== Felis catus TARS1 – threonine--tRNA ligase [A0A337SRL7] ==

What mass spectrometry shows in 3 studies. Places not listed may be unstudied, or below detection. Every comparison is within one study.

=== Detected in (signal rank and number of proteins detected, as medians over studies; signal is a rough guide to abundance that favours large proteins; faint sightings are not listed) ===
renal cortex [rank 790 of 2600 (1 study)]
oocytes [rank 890 of 3200 (1 study)]
renal medulla [rank 910 of 2400 (1 study)]
skeletal muscle [rank 1400 of 2100 (1 study)]